## katA (Catalase A) in Pseudomonas aeruginosa

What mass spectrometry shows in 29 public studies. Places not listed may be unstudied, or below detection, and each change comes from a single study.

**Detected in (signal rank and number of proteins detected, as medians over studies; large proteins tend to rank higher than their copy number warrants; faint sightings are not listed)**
- cultured cells (Pseudomonas aeruginosa with Pseudomonas phage WCHPA-P1) [no. 100 of 3400 (1 study)]
- cultured cells [no. 110 of 2300 (20 studies, middle half 52 to 220)]
- pellicle biofilm [no. 140 of 1800 (1 study)]
- cultured cells (Pseudomonas aeruginosa with Achromobacter xylosoxidans) [no. 120 of 840 (1 study)]
- cultured cells (Pseudomonas aeruginosa with Pseudomonas phage phiKZ) [no. 260 of 3000 (2 studies, 230 to 280)]
- intracellular in epithelial cells (Pseudomonas aeruginosa with Homo sapiens) [no. 510 of 4200 (1 study)]

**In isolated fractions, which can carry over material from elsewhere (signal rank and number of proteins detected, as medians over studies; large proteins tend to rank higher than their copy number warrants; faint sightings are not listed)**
- cultured cells, membranes [no. 110 of 3600 (1 study)]
- cultured cells, culture medium [no. 48 of 400 (4 studies, 19 to 98)]
- cultured cells, culture medium (Pseudomonas aeruginosa with Achromobacter xylosoxidans) [no. 54 of 300 (1 study)]
- cultured cells, extracellular vesicles [no. 170 of 1500 (2 studies, 100 to 240)]
- cultured cells, outer membrane [no. 140 of 490 (1 study)]
- cultured cells, soluble fraction [no. 350 of 2200 (1 study)]

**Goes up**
- hydrogen peroxide (2 h) vs untreated 2 h control, in Pseudomonas aeruginosa clinical isolate LESB58 grown in cation-adjusted Mueller-Hinton broth: 3.2x (n=4)
- hydrogen peroxide (2 h) vs untreated 2 h control, in Pseudomonas aeruginosa clinical isolate LESlike1 grown in cation-adjusted Mueller-Hinton broth: 2.1x (n=4)

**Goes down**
- carbenicillin (4 h) vs untreated 4 h control, in Pseudomonas aeruginosa clinical isolate LESB58 grown in cation-adjusted Mueller-Hinton broth: 1.7x (n=4)
- oxaborole-resistant mutant 11 vs wild type, in Pseudomonas aeruginosa cultured in LB medium to early stationary phase: 1.5x (n=4)
- nutrient-replete growth vs 48 h nitrogen starvation, in Pseudomonas aeruginosa UCBPP-PA14 cells in MOPS minimal medium: 6.2x (n=4)